# CHLRE_02g095600v5 – Uncharacterized protein in Chlamydomonas reinhardtii

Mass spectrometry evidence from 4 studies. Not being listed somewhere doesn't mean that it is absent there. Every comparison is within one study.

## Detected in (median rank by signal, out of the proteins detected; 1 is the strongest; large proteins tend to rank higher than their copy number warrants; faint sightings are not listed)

  cultured cells  rank 2800 of 5300 (3 studies, 2000 to 5300)

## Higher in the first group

  Chlamydomonas reinhardtii CC-4349 cells grown photoautotrophically; very low CO2 (24 h) vs high CO2, in wild type: 1.8× (n=6)
  Chlamydomonas reinhardtii CC-4349 cells grown photoautotrophically; very low CO2 (24 h) vs high CO2, in CP12 deletion mutant: 1.9× (n=6)